**Mus musculus Peroxiredoxin-6 (Prdx6) (entries 1 to 221 of 664)**

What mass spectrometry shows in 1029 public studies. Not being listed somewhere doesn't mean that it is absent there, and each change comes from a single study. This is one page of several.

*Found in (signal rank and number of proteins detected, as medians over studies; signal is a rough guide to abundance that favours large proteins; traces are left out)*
prostate; rank 8 of 3100 (2 studies, 4 to 11)
distal colon; rank 19 of 6000 (1 study)
lung; rank 22 of 5000 (22 studies, middle half 13 to 60)
astrocytes; rank 26 of 6800 (2 studies, 23 to 30)
pancreatic epithelial cells; rank 25 of 5400 (1 study)
cortico-hippocampal neurons; rank 22 of 3800 (1 study)
suprachiasmatic nucleus; rank 14 of 1500 (1 study)
type II pneumocytes; rank 15 of 1600 (1 study)
cortical cultures (Mus musculus with Human alphaherpesvirus 1); rank 24 of 4100 (1 study)
hippocampal slice culture; rank 16 of 1800 (1 study)
primary hepatocytes; rank 28 of 4900 (2 studies, 13 to 44)
preCFU-E bone marrow progenitors; rank 29 of 4400 (1 study)
renal proximal tubule cells; rank 20 of 2000 (1 study)
cecum; rank 31 of 4200 (1 study)
hepatoma cells; rank 52 of 8600 (1 study)
pericytes; rank 47 of 5000 (1 study)
pancreatic islets; rank 54 of 5500 (7 studies, 23 to 230)
preMegE bone marrow progenitors; rank 50 of 4200 (1 study)
seminal vesicle; rank 20 of 560 (1 study)
pancreatic cancer organoids; rank 62 of 5100 (1 study)
colonic mucus; rank 34 of 1500 (1 study)
reprogrammed hepatocytes; rank 56 of 3800 (1 study)
AML12 cells; rank 68 of 5600 (2 studies, 54 to 82)
bEnd.3 cells; rank 69 of 5300 (2 studies, 42 to 96)
trachea; rank 35 of 1300 (1 study)
neural retina; rank 80 of 6200 (2 studies, 61 to 99)
forearm bone; rank 82 of 6400 (1 study)
liver; rank 68 of 4300 (99 studies, middle half 42 to 100)
pancreatic beta cells; rank 56 of 2700 (2 studies, 36 to 76)
peritoneal macrophages; rank 89 of 6800 (1 study)
gonadal adipose tissue; rank 87 of 6400 (1 study)
Hepa 1-6 cells; rank 86 of 6100 (2 studies, 26 to 150)
lung fibroblasts; rank 94 of 7100 (1 study)
visceral adipose tissue; rank 90 of 6300 (2 studies, 45 to 140)
proximal colon; rank 88 of 5900 (1 study)
colon; rank 67 of 3300 (12 studies, middle half 58 to 120)
neuroblastoma tumor; rank 110 of 8200 (2 studies, 93 to 120)
hepatocytes; rank 72 of 3600 (6 studies, 6 to 690)
pelvis; rank 96 of 6100 (1 study)
circle of Willis; rank 79 of 4000 (1 study)
blood basophils; rank 77 of 3700 (1 study)
seminal vesicle fluid; rank 30 of 530 (2 studies, 21 to 38)
large intestine; rank 110 of 7300 (1 study)
cornea (Mus musculus with Homo sapiens); rank 38 of 830 (1 study)
spleen T cells; rank 77 of 3300 (1 study)
calvaria; rank 90 of 4600 (1 study)
small intestine; rank 97 of 5200 (3 studies, 61 to 210)
midbrain; rank 100 of 5100 (1 study)
cornea; rank 46 of 1000 (2 studies, 33 to 58)
tear fluid; rank 52 of 1300 (2 studies, 40 to 64)
spinal cord; rank 83 of 3300 (6 studies, 59 to 260)
corpus callosum; rank 110 of 5100 (2 studies, 85 to 130)
neocortex; rank 110 of 5100 (1 study)
cortical astrocytes; rank 94 of 3900 (2 studies, 10 to 180)
lung adenocarcinoma cells; rank 110 of 5500 (1 study)
saliva; rank 81 of 2700 (1 study)
Ba/F3 cells; rank 110 of 4900 (3 studies, 100 to 160)
forebrain; rank 110 of 4700 (2 studies)
fetal liver HSPCs; rank 97 of 3800 (1 study)
alveolar type 2 cells; rank 97 of 3700 (1 study)
subcutaneous white adipose tissue; rank 120 of 6100 (3 studies, 46 to 130)
cortical cultures; rank 85 of 2700 (2 studies, 17 to 150)
iKras PDAC cells; rank 120 of 5100 (1 study)
thymus; rank 150 of 7800 (3 studies, 130 to 290)
glomeruli; rank 170 of 9700 (1 study)
epididymal white adipose tissue; rank 120 of 4800 (5 studies, 4 to 180)
cultured microglia; rank 150 of 7000 (1 study)
lacrimal gland; rank 67 of 1500 (1 study)
intestinal epithelial cells; rank 150 of 7300 (1 study)
intestinal organoids; rank 120 of 4600 (3 studies, 99 to 180)
LM3 cells; rank 140 of 5800 (1 study)
ovary; rank 150 of 6900 (2 studies, 110 to 190)
subcutaneous adipose tissue; rank 140 of 6200 (2 studies, 120 to 160)
bronchoalveolar lavage fluid; rank 33 of 320 (5 studies, 15 to 98)
striatum; rank 130 of 4700 (11 studies, middle half 110 to 220)
BV-2 cells; rank 140 of 6000 (5 studies, 70 to 290)
hypothalamus; rank 120 of 3900 (9 studies, middle half 91 to 140)
testis; rank 140 of 5200 (9 studies, middle half 58 to 190)
sublingual gland; rank 120 of 3900 (1 study)
monocytic MDSCs; rank 82 of 1900 (1 study)
C2C12 cells; rank 150 of 6100 (2 studies, 91 to 210)
ventral mesencephalon; rank 75 of 1500 (1 study)
mammary tumor cells; rank 100 of 2800 (2 studies, 80 to 130)
NCU10K cells; rank 120 of 3600 (1 study)
gonadal white adipose tissue; rank 66 of 1000 (1 study)
frontal cortex; rank 130 of 4200 (3 studies, 68 to 280)
cancer-associated fibroblasts; rank 160 of 5500 (1 study)
brain; rank 140 of 4400 (48 studies, middle half 95 to 320)
hippocampus; rank 140 of 4100 (49 studies, middle half 94 to 210)
brain interstitial fluid; rank 48 of 510 (1 study)
paw skin; rank 180 of 6900 (2 studies, 130 to 220)
dentate gyrus; rank 130 of 3800 (2 studies, 90 to 180)
bone marrow neutrophils; rank 130 of 3700 (4 studies, 84 to 210)
colon (Mus musculus with Citrobacter rodentium); rank 150 of 4700 (1 study)
feces; rank 69 of 990 (1 study)
spleen; rank 180 of 6300 (12 studies, middle half 130 to 200)
leukemia stem cells; rank 180 of 6100 (2 studies, 160 to 190)
CGR8 cells; rank 180 of 6000 (1 study)
cochlea; rank 83 of 1300 (1 study)
E0771 cells; rank 180 of 6000 (1 study)
spinal cord stem cell cultures; rank 160 of 4900 (1 study)
retinal progenitor cells; rank 160 of 4700 (1 study)
AML cells; rank 180 of 5600 (1 study)
dentate gyrus granule cell layer; rank 150 of 3700 (1 study)
cortex; rank 120 of 2500 (5 studies, 28 to 620)
gonadal white adipocytes; rank 210 of 7600 (1 study)
retina; rank 130 of 3000 (16 studies, middle half 110 to 220)
neural stem cells; rank 140 of 3600 (4 studies, 56 to 250)
3T3-L1 adipocytes; rank 130 of 3000 (1 study)
LLC cells; rank 180 of 5500 (1 study)
femur; rank 150 of 3700 (2 studies, 89 to 210)
splenic CD4+ T cells; rank 100 of 1700 (1 study)
cardiac outflow tract; rank 200 of 6200 (1 study)
blood progenitor cells; rank 230 of 8300 (1 study)
skin; rank 130 of 2600 (4 studies, 100 to 510)
somites; rank 220 of 7500 (1 study)
C2C12 myotubes; rank 150 of 3700 (4 studies, 95 to 590)
adipose tissue; rank 200 of 6500 (1 study)
caudate putamen; rank 98 of 1500 (1 study)
BMA3.1A7 cells; rank 190 of 5500 (1 study)
prefrontal cortex; rank 190 of 5600 (4 studies, 70 to 450)
cerebral cortex; rank 170 of 4400 (16 studies, middle half 110 to 250)
lung tumor; rank 190 of 5000 (2 studies, 180 to 190)
pancreas; rank 220 of 7000 (3 studies, 120 to 430)
MEF cells; rank 190 of 5100 (1 study)
thalamus; rank 190 of 5200 (2 studies, 130 to 260)
muscle stem cells; rank 210 of 5900 (2 studies, 120 to 300)
rectus femoris muscle; rank 140 of 2700 (1 study)
kidney glomerulus; rank 260 of 8800 (1 study)
nucleus accumbens; rank 110 of 1700 (4 studies, 110 to 300)
somatosensory cortex; rank 44 of 250 (1 study)
peritoneal exudate cells; rank 190 of 4700 (1 study)
soleus muscle; rank 170 of 3500 (8 studies, middle half 140 to 220)
NIH-3T3 cells; rank 190 of 4300 (9 studies, middle half 160 to 230)
colon enterocytes; rank 110 of 1500 (1 study)
colon epithelial cells; rank 200 of 4700 (5 studies, 19 to 260)
cortical GFP-negative cells; rank 180 of 3900 (2 studies, 170 to 200)
brain endothelial cells; rank 170 of 3100 (7 studies, 84 to 1000)
lung neutrophils; rank 190 of 4000 (2 studies, 170 to 210)
podocytes; rank 220 of 5500 (2 studies, 51 to 390)
right ventricle; rank 210 of 4800 (4 studies, 160 to 240)
preosteoclasts; rank 230 of 5600 (1 study)
hematopoietic stem cells; rank 120 of 1500 (3 studies, 47 to 150)
pancreatic cancer cells; rank 260 of 7100 (1 study)
brainstem; rank 220 of 5000 (2 studies, 110 to 330)
colon epithelium (Mus musculus with Citrobacter rodentium); rank 240 of 6300 (1 study)
sciatic nerve; rank 250 of 6400 (5 studies, 140 to 410)
CLU177 cells; rank 200 of 4100 (1 study)
embryonic cerebral cortex; rank 240 of 6200 (2 studies, 150 to 340)
intestinal dendritic cells; rank 75 of 580 (1 study)
medial forebrain bundle; rank 120 of 1500 (1 study)
head; rank 240 of 5800 (1 study)
LSK hematopoietic stem and progenitor cells; rank 120 of 1500 (1 study)
colon contents; rank 18 of 32 (1 study)
muscle-tendon junction; rank 190 of 3400 (1 study)
Pfa1 cells; rank 200 of 4100 (1 study)
intestine; rank 250 of 6000 (4 studies, 110 to 500)
anterior presomitic mesoderm; rank 280 of 7500 (1 study)
oocytes and preimplantation embryos; rank 170 of 2600 (1 study)
medial prefrontal cortex; rank 160 of 2400 (1 study)
ventral tegmental area; rank 190 of 3200 (1 study)
left ventricle; rank 220 of 4600 (7 studies, 34 to 610)
brown adipose tissue; rank 210 of 3800 (12 studies, middle half 160 to 240)
hippocampal CA pyramidal cell layer; rank 200 of 3800 (1 study)
Paneth cells (Mus musculus with Salmonella enterica); rank 230 of 4600 (1 study)
immortalized bone marrow-derived macrophages; rank 220 of 4400 (5 studies, 160 to 360)
lens fiber cells; rank 160 of 2300 (1 study)
heart infarct border zone; rank 180 of 2900 (1 study)
stomach; rank 300 of 7700 (3 studies, 190 to 330)
motor cortex; rank 160 of 2100 (1 study)
RAW264.7 cells (Mus musculus with Streptococcus suis); rank 180 of 2800 (1 study)
cerebellum; rank 210 of 3500 (12 studies, middle half 120 to 300)
CT26 cells; rank 160 of 2100 (1 study)
γδT17 cells; rank 280 of 6100 (1 study)
Neuro-2a cells; rank 260 of 5200 (4 studies, 75 to 1300)
peritoneal mast cells; rank 240 of 4700 (1 study)
hippocampal neurons; rank 310 of 7300 (2 studies, 8 to 600)
Paneth cells; rank 240 of 4600 (1 study)
gastruloids; rank 260 of 5000 (1 study)
bone marrow; rank 190 of 2600 (5 studies, 99 to 320)
kidney; rank 260 of 4800 (28 studies, middle half 210 to 310)
RAW264.7 cells; rank 230 of 3800 (6 studies, 67 to 520)
jejunum; rank 250 of 4500 (4 studies, 170 to 380)
left atrium; rank 280 of 5300 (2 studies, 240 to 310)
kidney abscess (Mus musculus with Staphylococcus aureus); rank 170 of 2100 (1 study)
MPC3 cells; rank 190 of 2500 (1 study)
heart; rank 220 of 3300 (40 studies, middle half 200 to 300)
mammary xenograft tumor (Homo sapiens with Mus musculus); rank 350 of 8100 (1 study)
submandibular gland; rank 240 of 3900 (1 study)
activated B cells; rank 350 of 7800 (2 studies, 230 to 460)
embryonic stem cells; rank 280 of 4900 (26 studies, middle half 190 to 420)
small intestine epithelium; rank 260 of 4200 (2 studies, 190 to 340)
right atrium; rank 300 of 5500 (2 studies, 250 to 350)
sperm; rank 260 of 4200 (3 studies, 150 to 340)
Hoxb8-derived neutrophils; rank 260 of 3900 (1 study)
feces (Mus musculus with microbial community); rank 54 of 170 (1 study)
CD4+ T cells; rank 320 of 6100 (9 studies, middle half 140 to 380)
olfactory bulb; rank 250 of 3600 (3 studies, 85 to 320)
activated splenocytes; rank 300 of 5000 (1 study)
hematopoietic progenitor cells; rank 340 of 6600 (1 study)
Hoxb8-derived macrophages; rank 310 of 5100 (2 studies, 220 to 400)
neural progenitor cells; rank 210 of 2400 (3 studies, 150 to 220)
forepaw; rank 250 of 3500 (1 study)
CD8+ T cells; rank 350 of 6500 (15 studies, middle half 220 to 450)
tendon; rank 240 of 3000 (2 studies, 220 to 250)
feces (microbial community with Mus musculus); rank 110 of 680 (3 studies, 15 to 440)
spinal cord macrophages; rank 400 of 8400 (1 study)
aorta; rank 260 of 3600 (5 studies, 220 to 390)
kidney (Mus musculus with Mouse kidney parvovirus); rank 200 of 2100 (1 study)
Hoxb8 progenitor cells; rank 310 of 4800 (1 study)
posterior presomitic mesoderm; rank 390 of 7400 (1 study)
B16 cells; rank 340 of 5600 (1 study)
gastrocnemius muscle; rank 240 of 2700 (7 studies, 170 to 340)
heart left ventricle; rank 220 of 2200 (7 studies, 160 to 1400)
cortical thymic epithelial cells; rank 250 of 2900 (1 study)
pre-B cells; rank 260 of 3000 (2 studies)
abscess interface (Mus musculus with Staphylococcus aureus); rank 220 of 2200 (1 study)
cytotoxic T cells; rank 380 of 6600 (5 studies, 340 to 550)
kidney cortex; rank 200 of 1700 (2 studies, 190 to 200)
IMG microglial cells; rank 410 of 7700 (2 studies, 330 to 500)
alveolar macrophages; rank 310 of 4000 (1 study)